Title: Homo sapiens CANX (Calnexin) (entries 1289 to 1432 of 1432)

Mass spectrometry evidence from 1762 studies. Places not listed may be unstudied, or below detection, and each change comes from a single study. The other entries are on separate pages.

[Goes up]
poliovirus (4 h) vs mock, in polysomes isolated from human Huh7 cells: 1.8-fold (n=3)
9 days of differentiation vs undifferentiated iPSCs, in human iPSC-derived NGN2-induced glial-free excitatory neurons (igNeurons) differentiated from iPSCs: 1.5-fold (n=3)
ATG12 knockout vs wild type, in human H9 embryonic stem cell-derived induced neurons at day 20 of differentiation: 1.4-fold (n=4)
day 14 of neuronal induction vs undifferentiated iPSCs, in human iPSC-derived cells carrying doxycycline-inducible NGN2, cultured feeder-free: 1.6-fold (n=3)
day 4 of differentiation vs day 0 iPSCs, in human Ff-I01 iPSCs differentiated into hepatocyte-like cells in 2D culture: 3.6-fold (n=2)
day 7 of differentiation vs day 0 iPSCs, in human Ff-I01 iPSCs differentiated into hepatocyte-like cells in 2D culture: 3.7-fold (n=3)
day 9 of differentiation vs day 0 iPSCs, in human Ff-I01 iPSCs differentiated into hepatocyte-like cells in 2D culture: 2.6-fold (n=3)
day 11 of differentiation vs day 0 iPSCs, in human Ff-I01 iPSCs differentiated into hepatocyte-like cells in 2D culture: 2.5-fold (n=3); this study has 3 more such comparisons
differentiation day 3 (72 h) vs proliferating myoblasts (day -1), in immortalized human KM155C25 skeletal muscle satellite cells: 1.6-fold (n=3)
differentiation day 4 (96 h) vs proliferating myoblasts (day -1), in immortalized human KM155C25 skeletal muscle satellite cells: 1.9-fold (n=3)
compound T (48 h) vs DMSO, in human LNCaP cells: 1.7-fold (n=3)
lung adenocarcinoma vs matched adjacent normal lung, in surgically resected lung tissue from lung adenocarcinoma patients: 4-fold (n=22)
CL1-5 cell line vs CL1-0 cell line, in membrane proteins from human lung adenocarcinoma cell lines: 1.9-fold (n=3)
co-culture with neural progenitor cells vs spheroids alone, in human MCF-7 breast cancer cells FACS-sorted from 3D spheroids: 1.3-fold (n=4)
palbociclib (7 days) vs DMSO, in serum-containing medium, in human MDA-MB-231 breast cancer cells: 1.5-fold (n=2)
palbociclib (7 days) vs DMSO, serum-free medium for the last 24 h, in human MDA-MB-231 breast cancer cells: 1.4-fold (n=3)
PMA vs untreated, in human MO3.13 oligodendroglial cell line: 1.6-fold (n=3)
day 59 duct-like organoids vs day 13 pancreatic progenitors, in pancreatic cells differentiated in vitro from human embryonic stem cell line HUES8: 1.7-fold (n=3)
blood frozen at -80 °C for 21 days vs fresh, extruded vesicles, in erythrocyte membrane vesicles extruded from ghosts of human donor erythrocytes: quantified only in EMVs, frozen (n=3)
day 8 vs day 0 of neuronal induction, 2D culture, in human ReNcell neural stem cells differentiated into neurons: 1.7-fold (n=2)
day 18 vs day 0 of neuronal induction, 2D culture, in human ReNcell neural stem cells differentiated into neurons: 1.9-fold (n=2)
day 8 vs day 0 of neuronal induction, 3D culture, in human ReNcell neural stem cells differentiated into neurons: 1.5-fold (n=2)
day 18 vs day 0 of neuronal induction, 3D culture, in human ReNcell neural stem cells differentiated into neurons: 1.7-fold (n=2)
miR-143 mimic vs scrambled control miRNA, in primary human retinal endothelial cells: 2.3-fold (n=4)
10 µM TBBPA vs DMSO (8 days), in in vitro differentiated human SGBS adipocytes: 2.2-fold (n=4)
retinoic acid in 10% FBS for 6 days vs undifferentiated, in human SH-SY5Y neuroblastoma cells: 2.9-fold (n=3)
retinoic acid then retinoic acid plus TPA in 10% FBS for 6 days vs undifferentiated, in human SH-SY5Y neuroblastoma cells: 2.3-fold (n=3)
retinoic acid in 3% FBS for 6 days vs undifferentiated, in human SH-SY5Y neuroblastoma cells: 2-fold (n=3)
differentiation for 10 days vs undifferentiated, wild type, in human SH-SY5Y neuroblastoma cells: 1.8-fold (n=3)
2 days after wounding vs 1 day after wounding, in full-thickness skin biopsies from leg wounds of healthy older adults: 1.4-fold (n=14)
7 days after wounding vs 1 day after wounding, in full-thickness skin biopsies from leg wounds of healthy older adults: 1.4-fold (n=14)
KSR1 knockout vs parental, in human SK-MEL-239 BRAF V600E melanoma cells: 1.5-fold (n=3)
FB23-2 (8 µM, 24 h) vs DMSO, in patient-derived SU-DIPGXIII diffuse midline glioma cells: 2-fold (n=3)
oxaliplatin vs untreated, both with scramble siRNA, in human SW620 colorectal cancer cells: 1.7-fold (n=3)
oxaliplatin vs untreated, both with OGT knockdown, in human SW620 colorectal cancer cells: 1.5-fold (n=3)
20 nm ammonium gold nanoparticles (15 µg/mL, 24 h) vs untreated, in undifferentiated human THP-1 monocytic cells: 1.5-fold (n=3)
Semliki Forest virus infection vs mock, in human THP-1 cells: 1.9-fold (n=4)
TNF plus cycloheximide (24 h) vs before treatment, in culture supernatant of human THP-1 cells: 2-fold (n=4)
PMA-differentiated M0 macrophages vs undifferentiated THP-1 monocytes, in PMA-differentiated human THP-1 macrophages vs human THP-1 cells: 1.6-fold (n=3)
temozolomide for 6 days vs untreated, in human U251 glioblastoma cells under continuous temozolomide treatment: 1.7-fold (n=5)
temozolomide for 10 days vs untreated, in human U251 glioblastoma cells under continuous temozolomide treatment: 1.5-fold (n=5)
DON vs untreated, in human U937 promonocytic cells: 1.4-fold (n=3)
DON plus prostratin vs untreated, in human U937 promonocytic cells: 1.5-fold (n=3)
CKD stage 5 vs CKD stage 1, in urine of adult people: 2.4-fold (n=9)
recipients 4 weeks after transplantation vs donors before transplantation, in urine of people in living kidney transplantation: 1.8-fold (n=23)
etoposide-resistant WERI-ETOR vs parental WERI-RB1, in human WERI-RB1 retinoblastoma cells: 2.5-fold (n=5)

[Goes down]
7 days storage vs immediate processing, citrate tube, in large extracellular vesicles isolated from blood plasma of healthy adults: 8.1-fold (n=3)
L37AY40A mutant anastellin (30 µM, 24 h) vs untreated, in conditioned basal media from primary human coronary artery smooth muscle cells: 3.3-fold (n=3)
Torin vs DMSO, in cultured human cells (FamC set): 1.3-fold (n=4)
TSPAN2 overexpression vs CD63 overexpression, in extracellular vesicles from human HEK-293T cells: 2-fold (n=3)
HNF4A DNA-binding domain deletion vs wild type, at day 9, in hepatic progenitor cells (day 9 of differentiation) derived from human embryonic stem cells: 1.9-fold (n=4)
day 4 vs day 0 of neuronal differentiation, in H9 human embryonic stem cells differentiating into induced neurons by NGN2 induction: 1.4-fold (n=2)
chronic BRAF-inhibitor resistant vs parental, both DMSO-treated, in human K029A melanoma cells: 1.4-fold (n=3)
LNCaP prostate cancer cells vs benign RWPE-1 cells, both in MEM, in human LNCaP prostate cancer cells vs human RWPE-1 benign prostate epithelial cells: 1.9-fold (n=3)
NEDD4 siRNA knockdown vs control siRNA, in human MDA-MB-231 breast cancer cells: 1.4-fold (n=3)
MDA-MB-231 triple-negative breast cancer cells vs non-tumorigenic MCF-10A cells, in human MDA-MB-231 breast cancer cells vs human MCF-10A breast epithelial cells: 1.8-fold (n=9)
formalin-fixed paraffin-embedded vs fresh frozen preservation, in WHO grade I meningioma tumour tissue from patients: 2.3-fold (n=8)
pancreatoblastoma vs normal, in formalin-fixed paraffin-embedded pancreas tissue from people: 1.9-fold (n=9)
pancreatic ductal adenocarcinoma vs normal, in formalin-fixed paraffin-embedded pancreas tissue from people: 2.1-fold (n=9)
PC3 prostate cancer cells vs benign RWPE-1 cells, both in MEM, in human PC3 prostate cancer cells vs human RWPE-1 benign prostate epithelial cells: 1.7-fold (n=3)
STAU1 knockdown vs control, in human RD embryonal rhabdomyosarcoma cells: 1.7-fold (n=3)
48 h after enzymatic dissociation vs undissociated monolayer, in human induced pluripotent stem cell-derived retinal pigment epithelium monolayers: 1.5-fold (n=3)

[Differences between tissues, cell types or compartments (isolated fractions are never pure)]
adipocyte-fraction EVs vs stromal vascular fraction EVs, in Homo sapiens extracellular vesicles: 2.3-fold higher (n=11)
anion exchange late peak vs protein extract, in guanidine-HCl extracts of thoracic aortic aneurysm tissue from patients: 3.7-fold higher (n=3)
anion exchange early peak vs protein extract, in guanidine-HCl extracts of thoracic aortic aneurysm tissue from patients: 6.1-fold higher (n=3)
EV-rich SEC fraction vs bulk protein SEC fraction, in Homo sapiens ascites: 67-fold higher (n=12)
density fraction 4 (endo-lysosomal-enriched EVs) vs fraction 1 (plasma membrane-enriched EVs), in extracellular vesicles isolated by density gradient from postmortem brain tissue of individuals with Alzheimer's disease: 2.8-fold higher (n=8)
density fraction 7 (mitochondria-enriched EVs) vs fraction 4 (endo-lysosomal-enriched EVs), in extracellular vesicles isolated by density gradient from postmortem brain tissue of individuals with Alzheimer's disease: 1.6-fold higher (n=8)
membrane/organelle fraction vs cytosol, resting cells, in Homo sapiens CD4+ T cells: 6.9-fold higher (n=3)
isolated cerebral vessels vs bulk cortical tissue, in cortical brain tissue of healthy adult humans: 1.7-fold higher (n=4)
extracellular vesicles vs input CSF, in Homo sapiens cerebrospinal fluid: 5-fold lower (n=2, technical repeats)
nucleus vs cytoplasm in mock-infected cells, in Homo sapiens cultured cells: 7.7-fold lower (n=4)
supermeres vs extracellular vesicle pellet, 3D culture, in conditioned medium of human DiFi colorectal cancer cells: 11-fold higher (n=3)
non-vesicular fraction vs small EVs, in conditioned medium of human DiFi colorectal cancer cells grown in a 3D hollow-fiber bioreactor: quantified only in Small EVs (n=4)
fibroblasts vs embryonic stem cells, in Homo sapiens: 1.6-fold higher (n=3)
fibroblastic foci vs IPF alveoli, in laser-capture microdissected formalin-fixed lung tissue from humans: 2.1-fold higher (n=12)
fibroblasts vs iPSCs, in Homo sapiens: 2.1-fold higher (n=3)
foreskin fibroblasts vs H9 embryonic stem cells, in Homo sapiens: 1.4-fold higher (n=3)
foreskin fibroblasts vs HS980 embryonic stem cells, in Homo sapiens: 1.4-fold higher (n=3)
nuclear vs cytoplasmic fraction, mock-infected, in Homo sapiens foreskin fibroblasts: 3.8-fold lower (n=3)
plasma membrane vs crude membrane in HBMEC/ciB cells, in Homo sapiens HBMEC/ciB cells: 1.5-fold lower (n=3)
plasma membrane vs crude membrane in hCMEC/D3 cells, in Homo sapiens hCMEC/D3 cells: 1.5-fold lower (n=3)
immortalized HCMEC/D3 cells vs primary HBMVEC, in Homo sapiens: 1.5-fold lower (n=3)
nuclear fraction vs cytoplasmic fraction, in Homo sapiens HEK293F cells: 5.2-fold lower (n=4)
microsomes vs cell lysate, in human HEK293T cells expressing cleavable epitope-tagged REEP5: 2.7-fold higher (n=3)
microsomes vs cell lysate, in human HEK293T cells expressing cleavable epitope-tagged SEC61b: 2.3-fold higher (n=3)
hepatic stellate cells vs hepatocytes, in Homo sapiens: 1.8-fold lower (n=3)
Huh-7 Lunet hepatoma cells vs HEK293 cells, in Homo sapiens: 1.5-fold higher (n=4)
KURAMOCHI vs OVSAHO cells, in Homo sapiens: 2-fold lower (n=6)
liver sinusoidal endothelial cells vs hepatocytes, in Homo sapiens: 3.4-fold lower (n=3)
MoVes vs small EVs, in extracellular vesicles from human MDA-MB-231 breast cancer cells: 35-fold higher (n=3)
monocytes vs CD8+ T cells, in Homo sapiens: 2.4-fold higher (n=4)
nucleus vs cytosol, in human neural stem cells: 1.6-fold higher (n=4)
hSYN1::dTomato+ neurons vs SOX2::EGFP+ progenitors at day 40, in Homo sapiens: 1.7-fold lower (n=3)
hSYN1::dTomato+ neurons vs SOX2::EGFP+ progenitors at day 60, in Homo sapiens: 1.3-fold lower (n=3)
RKO cells vs iPSCs, in Homo sapiens: 2.1-fold higher (n=3)
small extracellular vesicles vs cell lysate, in human SW480 colorectal cancer cells: 14-fold lower (n=3)
large extracellular vesicles vs cell lysate, in human SW480 colorectal cancer cells: 13-fold lower (n=3)
large extracellular vesicles vs cell lysate, in human SW620 colorectal cancer cells: 3.2-fold lower (n=3)

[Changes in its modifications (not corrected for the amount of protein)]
K170 acetylation (P27824): HDAC3 knockout with catalytically inactive HDAC3 vs wild type, in human HAP1 cells: 1.5-fold higher (n=3)
K193 acetylation (P27824): HDAC3 knockout with catalytically inactive HDAC3 vs wild type, in human HAP1 cells: 1.5-fold higher (n=3)
K227 acetylation (P27824): HDAC3 knockout with catalytically inactive HDAC3 vs wild type, in human HAP1 cells: 1.4-fold higher (n=3)
K380 acetylation (P27824): HDAC3 knockout with catalytically inactive HDAC3 vs wild type, in human HAP1 cells: 1.5-fold higher (n=3)
K382 acetylation (P27824): HDAC3 knockout with catalytically inactive HDAC3 vs wild type, in human HAP1 cells: 1.5-fold higher (n=3)
K384 acetylation (P27824): HDAC3 knockout with catalytically inactive HDAC3 vs wild type, in human HAP1 cells: 1.4-fold higher (n=3)
K398 acetylation (P27824): HDAC3 knockout with catalytically inactive HDAC3 vs wild type, in human HAP1 cells: 1.6-fold higher (n=3)
K401 ubiquitination (GlyGly-Lys) (P27824): SARS-CoV-2 infection (24 h) vs mock, in human A549-ACE2 cells: quantified only in SARS-CoV-2 24 h (n=4)
K458 acetylation (P27824): HDAC3 knockout with catalytically inactive HDAC3 vs wild type, in human HAP1 cells: 1.5-fold higher (n=3)
K537 acetylation (P27824): HDAC3 knockout with catalytically inactive HDAC3 vs wild type, in human HAP1 cells: 1.4-fold higher (n=3)
K547 acetylation (P27824): HDAC3 knockout with catalytically inactive HDAC3 vs wild type, in human HAP1 cells: 1.5-fold higher (n=3)
K61 acetylation (P27824): HDAC3 knockout with catalytically inactive HDAC3 vs wild type, in human HAP1 cells: 1.4-fold higher (n=3)
K87 acetylation (P27824): HDAC3 knockout with catalytically inactive HDAC3 vs wild type, in human HAP1 cells: 1.4-fold higher (n=3)
S132 phosphorylation (P27824): vvDD-IL2 vaccinia virus infection vs mock, in human PANC-1 pancreatic carcinoma cells: 3.6-fold higher (n=4)
S554 phosphorylation (P27824): CT45 siRNA vs control siRNA, carboplatin, in human 59M ovarian cancer cells: 2.9-fold higher (n=4)
S554 phosphorylation (P27824): CRP-XL (10 µg/ml, 5 min) vs resting, in washed blood platelets from healthy adult volunteers: 1.5-fold lower (n=5)
S554 phosphorylation (P27824): osimertinib-resistant AZR3 vs sensitive parental, both treated with 50 nM osimertinib for 1 h, in human H1975 lung adenocarcinoma cells: 1.8-fold lower (n=3)
S554 phosphorylation (P27824): osimertinib-resistant AZR4 vs sensitive parental, both treated with 50 nM osimertinib for 1 h, in human H1975 lung adenocarcinoma cells: 1.6-fold lower (n=3)
S554 phosphorylation (P27824): cisplatin for 24 h vs untreated, V5 control cells, in human OVCAR5 ovarian cancer cells: 4.4-fold higher (n=4)
S554 phosphorylation (P27824): cisplatin for 24 h vs untreated, V5-CT45 cells, in human OVCAR5 ovarian cancer cells: 4-fold higher (n=4)
S554 phosphorylation (P27824): okadaic acid vs untreated, in human retinal pigment epithelial cells: 1.4-fold lower (n=3)
S554 phosphorylation (P27824): 2 µM rosiglitazone vs solvent control, in differentiated human SGBS adipocytes at day 12: 1.8-fold lower (n=4)
S564 phosphorylation (P27824): CT45 siRNA vs control siRNA, untreated, in human 59M ovarian cancer cells: 2.9-fold higher (n=4)
S564 phosphorylation (P27824): CT45 siRNA vs control siRNA, carboplatin, in human 59M ovarian cancer cells: 2.2-fold higher (n=4)
S564 phosphorylation (P27824): Salmonella infection for 2 h vs 30 min, in human HCT116 cells: 1.5-fold higher (n=3)
S564 phosphorylation (P27824): tamoxifen-resistant (TAMR) vs parental, both serum-starved and unstimulated, in human MCF7 breast cancer cells: 5.8-fold higher (n=3)
S564 phosphorylation (P27824): lapatinib (24 h) vs DMSO, in human OE19 oesophageal adenocarcinoma cells: 1.8-fold higher (n=3)
S564 phosphorylation (P27824): cisplatin for 24 h vs untreated, V5 control cells, in human OVCAR5 ovarian cancer cells: 2.5-fold higher (n=4)
S564 phosphorylation (P27824): cisplatin for 24 h vs untreated, V5-CT45 cells, in human OVCAR5 ovarian cancer cells: 3-fold higher (n=4)
S564 phosphorylation (P27824): okadaic acid vs untreated, in human retinal pigment epithelial cells: 1.4-fold lower (n=3)
S564 phosphorylation (P27824): 2 µM rosiglitazone vs solvent control, in differentiated human SGBS adipocytes at day 12: 1.9-fold lower (n=4)
S583 phosphorylation (P27824): hypoxia and glucose deprivation vs normoxia and glucose-replete, in human 5637 bladder cancer cells: 1.6-fold lower (n=3)
S583 phosphorylation (P27824): CRP-XL (10 µg/ml, 5 min) vs resting, in washed blood platelets from healthy adult volunteers: 1.4-fold lower (n=5)
S583 phosphorylation (P27824): doxycycline-induced KRAS G12D vs vehicle, in human iPSC-derived alveolar epithelial type 2 cells carrying doxycycline-inducible KRAS G12D: 1.6-fold lower (n=4)
S583 phosphorylation (P27824): USP7 inhibitor (2 h) vs untreated, in human retinal pigment epithelial cells: 1.4-fold lower (n=3)
S583 phosphorylation (P27824): USP7 inhibitor (4 h) vs untreated, in human retinal pigment epithelial cells: 1.5-fold lower (n=2)
S583 phosphorylation (P27824): okadaic acid vs untreated, in human retinal pigment epithelial cells: 1.3-fold lower (n=3)
S583 phosphorylation (P27824): DYRK1A(WT)-SFB overexpression vs parental, in human RPE-1 retinal pigment epithelial cells: 1.6-fold higher (n=4)
S583 phosphorylation (P27824): kinase-dead DYRK1A(K188R)-SFB vs wild-type DYRK1A-SFB overexpression, in human RPE-1 retinal pigment epithelial cells: 1.5-fold lower (n=4)
S583 phosphorylation (P27824): differentiated adipocytes (solvent) vs preadipocytes, in differentiated human SGBS adipocytes at day 12 vs human SGBS preadipocytes: 3.5-fold higher (n=4)
S583 phosphorylation (P27824): SCF (30 min) vs untreated, in human skin-derived mast cells cultured from skin: 1.8-fold lower (n=3)
S583 phosphorylation (P27824): SCF (30 min) vs untreated, in human skin-derived mast cells cultured from foreskin tissue: 1.8-fold lower (n=3)
S583 phosphorylation (P27824): longdaysin (10 µM, 48 h) vs DMSO, in human U2OS cells: 1.3-fold lower (n=3)
T562 phosphorylation (P27824): CRP-XL (10 µg/ml, 5 min) vs resting, in washed blood platelets from healthy adult volunteers: 1.3-fold lower (n=5)
T562 phosphorylation (P27824): okadaic acid vs untreated, in human retinal pigment epithelial cells: 1.4-fold lower (n=3)